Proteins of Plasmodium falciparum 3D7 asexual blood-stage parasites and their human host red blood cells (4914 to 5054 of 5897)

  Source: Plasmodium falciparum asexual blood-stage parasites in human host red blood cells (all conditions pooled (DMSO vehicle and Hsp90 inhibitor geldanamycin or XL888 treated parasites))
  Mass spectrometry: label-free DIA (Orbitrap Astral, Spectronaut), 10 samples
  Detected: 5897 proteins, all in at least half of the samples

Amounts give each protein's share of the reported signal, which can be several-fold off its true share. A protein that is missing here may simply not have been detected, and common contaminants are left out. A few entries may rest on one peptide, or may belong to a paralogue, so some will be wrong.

  LSM1 U6 snRNA-associated Sm-like protein LSm1 [O15116] from Homo sapiens | 15 ppm, seen in 9 of 10
  ETFA Electron transfer flavoprotein subunit alpha, mitochondrial [P13804] from Homo sapiens | 15 ppm
  PF3D7_1002600 Uncharacterized protein [Q8IK10] from Plasmodium falciparum | 15 ppm, seen in 8 of 10
  SEPTIN6 Septin-6 [Q14141] from Homo sapiens | 15 ppm, seen in 8 of 10
  PF3D7_1349900 Uncharacterized protein [A0A5K1K985] from Plasmodium falciparum | 15 ppm, seen in 9 of 10
  FOCAD Focadhesin [Q5VW36] from Homo sapiens | 15 ppm
  SEC62 Translocation protein SEC62 [Q99442] from Homo sapiens | 15 ppm
  PF3D7_0809900 JmjC domain-containing protein, putative [Q8IAT4] from Plasmodium falciparum | 15 ppm
  PF3D7_1449300.1 Transcription factor IIIb subunit, putative [A0A144A465] from Plasmodium falciparum | 15 ppm
  NUDT4B/NUDT4 Diphosphoinositol polyphosphate phosphohydrolase NUDT4B [A0A024RBG1] from Homo sapiens | 14 ppm
  STIM1 Stromal interaction molecule 1 [Q13586] from Homo sapiens | 14 ppm, seen in 9 of 10
  PF3D7_1425300 Uncharacterized protein [A0A144A3H3] from Plasmodium falciparum | 14 ppm
  RPS24 Small ribosomal subunit protein eS24 [P62847] from Homo sapiens | 14 ppm, seen in 9 of 10
  PF3D7_1474000 Uncharacterized protein [Q8IK98] from Plasmodium falciparum | 14 ppm, seen in 9 of 10
  CUTA Protein CutA [O60888] from Homo sapiens | 14 ppm, seen in 8 of 10
  TRA2B Transformer-2 protein homolog beta [P62995] from Homo sapiens | 14 ppm, seen in 8 of 10
  GBF1 Golgi-specific brefeldin A-resistance guanine nucleotide exchange factor 1 [Q92538] from Homo sapiens | 14 ppm
  PF3D7_1456000 AP2 domain transcription factor, putative [Q8IKR9] from Plasmodium falciparum | 14 ppm
  PF3D7_1459300 OPA3-like protein, putative [Q8IKN8] from Plasmodium falciparum | 14 ppm
  REEP4 Receptor expression-enhancing protein 4 [Q9H6H4] from Homo sapiens | 14 ppm
  YIPF6 Protein YIPF6 [Q96EC8] from Homo sapiens | 14 ppm
  PF3D7_1432200 Zinc finger protein [Q8ILE1] from Plasmodium falciparum | 14 ppm, seen in 6 of 10
  PF3D7_0208700.1 RNA polymerase Rpb7-like N-terminal domain-containing protein [Q8I662] from Plasmodium falciparum | 14 ppm
  TRIM25 E3 ubiquitin/ISG15 ligase TRIM25 [Q14258] from Homo sapiens | 14 ppm
  CD48 CD48 antigen [P09326] from Homo sapiens | 14 ppm
  PF3D7_0106000 BRCT domain-containing protein [B9ZSI3] from Plasmodium falciparum | 14 ppm, seen in 9 of 10
  PF3D7_0730000 Uncharacterized protein [Q8IBG0] from Plasmodium falciparum | 14 ppm, seen in 9 of 10
  RPL18 Large ribosomal subunit protein uL18c [Q6LFD5] from Plasmodium falciparum | 14 ppm, seen in 9 of 10
  PAK1 Serine/threonine-protein kinase PAK 1 [Q13153] from Homo sapiens | 14 ppm, seen in 8 of 10
  RPL24 Large ribosomal subunit protein eL24 [P83731] from Homo sapiens | 14 ppm, seen in 8 of 10
  PF3D7_0831200 DnaJ protein, putative [C0H4Z5] from Plasmodium falciparum | 14 ppm
  PF3D7_1441600 Maspardin [Q8IL54] from Plasmodium falciparum | 14 ppm
  PF3D7_0109000 Photosensitized INA-labeled protein PHIL1 [Q8I253] from Plasmodium falciparum | 14 ppm, seen in 7 of 10
  PF3D7_1223600 Uncharacterized protein PF3D7_1223600 [Q8I5I1] from Plasmodium falciparum | 14 ppm
  NPEPL1 Probable aminopeptidase NPEPL1 [Q8NDH3] from Homo sapiens | 14 ppm
  NIBAN2 Protein Niban 2 [Q96TA1] from Homo sapiens | 14 ppm
  IMPACT Protein IMPACT [Q9P2X3] from Homo sapiens | 14 ppm
  PF3D7_1016600 Plasmodium RESA N-terminal domain-containing protein [C6S3C7] from Plasmodium falciparum | 14 ppm
  SEC23IP SEC23-interacting protein [Q9Y6Y8] from Homo sapiens | 14 ppm
  RPS6 Small ribosomal subunit protein eS6 [P62753] from Homo sapiens | 14 ppm, seen in 9 of 10
  PF3D7_1356400 Phosphatase 2A regulatory subunit-related protein, putative [Q8IDD8] from Plasmodium falciparum | 14 ppm, seen in 9 of 10
  PF3D7_0809100 Erythrocyte membrane protein 1, PfEMP1 [Q8IAS7] from Plasmodium falciparum | 14 ppm
  PF3D7_0827500 Large ribosomal subunit protein bL21m [C0H4Y5] from Plasmodium falciparum | 14 ppm
  PF3D7_1412000 P1/s1 nuclease, putative [Q8ILX4] from Plasmodium falciparum | 14 ppm
  PF3D7_1351600 glycerol kinase [Q8IDI4] from Plasmodium falciparum | 14 ppm, seen in 8 of 10
  PF3D7_0608400 Uncharacterized protein [C6KST2] from Plasmodium falciparum | 14 ppm
  TUBA4A Tubulin alpha-4A chain [P68366] from Homo sapiens | 14 ppm
  PF3D7_1143500 Regulator of chromosome condensation [Q8IHT1] from Plasmodium falciparum | 14 ppm, seen in 6 of 10
  PF3D7_0624100 Uncharacterized protein [C6KT77] from Plasmodium falciparum | 14 ppm, seen in 9 of 10
  RUFY1 RUN and FYVE domain-containing protein 1 [Q96T51] from Homo sapiens | 14 ppm
  PF3D7_1201200 Plasmodium RESA N-terminal domain-containing protein [Q8I633] from Plasmodium falciparum | 14 ppm
  PF3D7_1431000 Mitochondrial ribosomal protein L17-2, putative [Q8ILF5] from Plasmodium falciparum | 14 ppm
  C2 Complement C2 [P06681] from Homo sapiens | 14 ppm, seen in 8 of 10
  GSTK1 Glutathione S-transferase kappa 1 [Q9Y2Q3] from Homo sapiens | 14 ppm
  SDCBP Syntenin-1 [O00560] from Homo sapiens | 14 ppm
  PF3D7_1414700 ubiquitinyl hydrolase 1 [Q8ILU9] from Plasmodium falciparum | 14 ppm
  PF3D7_1440800 Major facilitator superfamily domain-containing protein, putative [Q8IL62] from Plasmodium falciparum | 14 ppm
  PMIX Plasmepsin IX [Q8ILG2] from Plasmodium falciparum | 14 ppm
  PF3D7_0515300 phosphatidylinositol 3-kinase [Q8I3V5] from Plasmodium falciparum | 14 ppm
  FABP5 Fatty acid-binding protein 5 [Q01469] from Homo sapiens | 14 ppm, seen in 7 of 10
  PF3D7_1310100 Uncharacterized protein [Q8IEL4] from Plasmodium falciparum | 14 ppm
  GPCPD1 Glycerophosphocholine phosphodiesterase GPCPD1 [Q9NPB8] from Homo sapiens | 14 ppm
  PF3D7_0519900 Uncharacterized protein [Q8I3R1] from Plasmodium falciparum | 14 ppm, seen in 9 of 10
  PF3D7_0320600 Plasmodium RESA N-terminal domain-containing protein [Q9NFA1] from Plasmodium falciparum | 14 ppm
  PF3D7_0723700 Metallo-hydrolase/oxidoreductase, putative [Q8IBL6] from Plasmodium falciparum | 14 ppm
  RRAS2 Ras-related protein R-Ras2 [P62070] from Homo sapiens | 14 ppm
  PF3D7_1328000 Inner centromere protein ARK-binding domain-containing protein [A0A5K1K950] from Plasmodium falciparum | 14 ppm
  PF3D7_1106300 Exonuclease, putative [A0A143ZZN7] from Plasmodium falciparum | 14 ppm
  IDH2 Isocitrate dehydrogenase [NADP], mitochondrial [P48735] from Homo sapiens | 14 ppm
  PF3D7_0934200 Uncharacterized protein [Q8I2H6] from Plasmodium falciparum | 14 ppm, seen in 7 of 10
  DNAJC6 Auxilin [O75061] from Homo sapiens | 14 ppm
  PF3D7_1465100 Conserved oligomeric Golgi complex subunit 6, putative [Q8IKI7] from Plasmodium falciparum | 14 ppm
  PF3D7_1207500 RNA-binding protein, putative [Q8I5X0] from Plasmodium falciparum | 14 ppm
  PF3D7_0700300 Rifin [A0A143ZVI0] from Plasmodium falciparum | 14 ppm
  GIMAP4 GTPase IMAP family member 4 [Q9NUV9] from Homo sapiens | 14 ppm, seen in 8 of 10
  ILF2 Interleukin enhancer-binding factor 2 [Q12905] from Homo sapiens | 14 ppm
  PF3D7_1332200 Uncharacterized protein [A0A5K1K8U2] from Plasmodium falciparum | 14 ppm
  ORMDL3 ORM1-like protein 3 [Q8N138] from Homo sapiens | 14 ppm
  PF3D7_0515200 PIR Superfamily Protein [Q8I3V6] from Plasmodium falciparum | 14 ppm, seen in 7 of 10
  CYP20A1 Cytochrome P450 20A1 [Q6UW02] from Homo sapiens | 14 ppm
  PF3D7_0731800 Alpha/beta hydrolase, putative [C0H4Q4] from Plasmodium falciparum | 14 ppm
  FCGR3B Low affinity immunoglobulin gamma Fc region receptor III-B [O75015] from Homo sapiens | 14 ppm
  NIT2 Omega-amidase NIT2 [Q9NQR4] from Homo sapiens | 14 ppm
  COPA Coatomer subunit alpha [P53621] from Homo sapiens | 14 ppm
  PF3D7_0418600 Regulator of chromosome condensation, putative [Q8I1Q1] from Plasmodium falciparum | 14 ppm, seen in 7 of 10
  CTSC Dipeptidyl peptidase 1 [P53634] from Homo sapiens | 14 ppm, seen in 8 of 10
  PF3D7_0713800 Negative elongation factor A, putative [Q8IBV9] from Plasmodium falciparum | 14 ppm, seen in 9 of 10
  DPP9 Dipeptidyl peptidase 9 [Q86TI2] from Homo sapiens | 14 ppm, seen in 9 of 10
  PF3D7_0726050 Early transcribed membrane protein [A0A5K1K8M1] from Plasmodium falciparum | 14 ppm, seen in 8 of 10
  PF3D7_1250500 AP complex subunit sigma [A0A144A372] from Plasmodium falciparum | 14 ppm
  ANKRD13A Ankyrin repeat domain-containing protein 13A [Q8IZ07] from Homo sapiens | 14 ppm
  STAT6 Signal transducer and activator of transcription 6 [P42226] from Homo sapiens | 14 ppm
  PF3D7_0414100 Uncharacterized protein [Q8I1U6] from Plasmodium falciparum | 14 ppm, seen in 9 of 10
  PF3D7_0408600 Sporozoite invasion-associated protein 1 [Q9U0K0] from Plasmodium falciparum | 14 ppm, seen in 9 of 10
  PDXK Pyridoxal kinase [O00764] from Homo sapiens | 14 ppm
  SHANK3 SH3 and multiple ankyrin repeat domains protein 3 [Q9BYB0] from Homo sapiens | 14 ppm, seen in 9 of 10
  PF3D7_1427000 Trigger factor C-terminal domain-containing protein [Q8ILJ4] from Plasmodium falciparum | 14 ppm
  GMFB Glia maturation factor beta [P60983] from Homo sapiens | 14 ppm
  PF3D7_1447300 Mitochondrial ribosomal protein S14, putative [Q8I6V1] from Plasmodium falciparum | 14 ppm
  PF3D7_0702200 Lysophospholipase, putative [Q8IC45] from Plasmodium falciparum | 14 ppm
  PF3D7_1456600 Mitochondrial ribosomal protein L28, putative [Q8IKR3] from Plasmodium falciparum | 14 ppm
  PF3D7_0106900 2-C-methyl-D-erythritol 4-phosphate cytidylyltransferase, putative [Q8I273] from Plasmodium falciparum | 14 ppm
  SLC16A10 Monocarboxylate transporter 10 [Q8TF71] from Homo sapiens | 14 ppm
  TUBB4A Tubulin beta-4A chain [P04350] from Homo sapiens | 14 ppm, seen in 7 of 10
  SFXN1 Sideroflexin-1 [Q9H9B4] from Homo sapiens | 14 ppm
  BASP1 Brain acid soluble protein 1 [P80723] from Homo sapiens | 14 ppm, seen in 9 of 10
  BAZ1B Tyrosine-protein kinase BAZ1B [Q9UIG0] from Homo sapiens | 13 ppm, seen in 8 of 10
  EEPD1 Endonuclease/exonuclease/phosphatase family domain-containing protein 1 [Q7L9B9] from Homo sapiens | 13 ppm
  CyRPA Cysteine-rich protective antigen [Q8IFM8] from Plasmodium falciparum | 13 ppm
  PF3D7_1433100 HID1 domain-containing protein, putative [Q8ILD2] from Plasmodium falciparum | 13 ppm
  CCNYL1 Cyclin-Y-like protein 1 [Q8N7R7] from Homo sapiens | 13 ppm, seen in 8 of 10
  RAB27A Ras-related protein Rab-27A [P51159] from Homo sapiens | 13 ppm, seen in 9 of 10
  TEX2 Testis-expressed protein 2 [Q8IWB9] from Homo sapiens | 13 ppm
  TTC38 Tetratricopeptide repeat protein 38 [Q5R3I4] from Homo sapiens | 13 ppm
  ABRACL Costars family protein ABRACL [Q9P1F3] from Homo sapiens | 13 ppm, seen in 9 of 10
  NDUFA13 NADH dehydrogenase [ubiquinone] 1 alpha subcomplex subunit 13 [Q9P0J0] from Homo sapiens | 13 ppm, seen in 9 of 10
  PF3D7_0728600 RING zinc finger protein, putative [Q8IBH2] from Plasmodium falciparum | 13 ppm, seen in 9 of 10
  PF3D7_0508600 Uncharacterized protein [A0A5K1K8H8] from Plasmodium falciparum | 13 ppm
  PF3D7_0827600 S1 motif domain-containing protein [Q8IBA8] from Plasmodium falciparum | 13 ppm
  DPM3 Dolichol-phosphate mannosyltransferase subunit 3 [Q9P2X0] from Homo sapiens | 13 ppm
  PPR2 Pentatricopeptide repeat-containing protein 2 [Q8I589] from Plasmodium falciparum | 13 ppm
  VDAC3 Non-selective voltage-gated ion channel VDAC3 [Q9Y277] from Homo sapiens | 13 ppm
  ARL3 ADP-ribosylation factor-like protein 3 [P36405] from Homo sapiens | 13 ppm
  PF3D7_0906000 Exoribonuclease II [C0H520] from Plasmodium falciparum | 13 ppm
  GALNS N-acetylgalactosamine-6-sulfatase [P34059] from Homo sapiens | 13 ppm
  PF3D7_1351700 Inner membrane complex protein 1f, putative [A0A5K1K988] from Plasmodium falciparum | 13 ppm
  PF3D7_1117600.1 Peptidyl-tRNA hydrolase ICT1 [Q8IIJ1] from Plasmodium falciparum | 13 ppm, seen in 9 of 10
  TBXAS1 Thromboxane-A synthase [P24557] from Homo sapiens | 13 ppm
  PF3D7_1475000 Mediator of RNA polymerase II transcription subunit 31 [Q8IK88] from Plasmodium falciparum | 13 ppm
  DPM1 Dolichol-phosphate mannosyltransferase subunit 1 [O60762] from Homo sapiens | 13 ppm
  ASAH1 Acid ceramidase [Q13510] from Homo sapiens | 13 ppm, seen in 9 of 10
  FPR2 N-formyl peptide receptor 2 [P25090] from Homo sapiens | 13 ppm, seen in 5 of 10
  MSTO1 Protein misato homolog 1 [Q9BUK6] from Homo sapiens | 13 ppm
  SLC4A2/SLC4A3 Anion exchange protein 2 [P04920] from Homo sapiens | 13 ppm, seen in 7 of 10
  PF3D7_0822900 Uncharacterized protein [Q8IB63] from Plasmodium falciparum | 13 ppm
  PF3D7_0930100 Heptatricopeptide repeat-containing protein, putative [C0H575] from Plasmodium falciparum | 13 ppm
  PF3D7_1121300 Tyrosine kinase-like protein [Q8IIF4] from Plasmodium falciparum | 13 ppm, seen in 9 of 10
  SUMF1 Formylglycine-generating enzyme [Q8NBK3] from Homo sapiens | 13 ppm, seen in 9 of 10
  PF3D7_0727500 mTERF domain-containing protein, putative [Q8IBI2] from Plasmodium falciparum | 13 ppm
  GABARAPL1 Gamma-aminobutyric acid receptor-associated protein-like 1 [Q9H0R8] from Homo sapiens | 13 ppm, seen in 9 of 10
  POGLUT3 Protein O-glucosyltransferase 3 [Q7Z4H8] from Homo sapiens | 13 ppm, seen in 9 of 10